**MCM3 DNA helicase, Cavia porcellus**

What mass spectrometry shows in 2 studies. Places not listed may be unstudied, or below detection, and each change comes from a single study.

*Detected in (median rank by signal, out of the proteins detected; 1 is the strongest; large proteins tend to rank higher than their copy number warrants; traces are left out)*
- choroid | no. 3200 of 6700 (1 study)
- sclera | no. 3800 of 6100 (1 study)

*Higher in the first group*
- aortic constriction plus isoproterenol heart failure vs sham control [left ventricle free wall of guinea pig hearts]: 1.5-fold (n=4)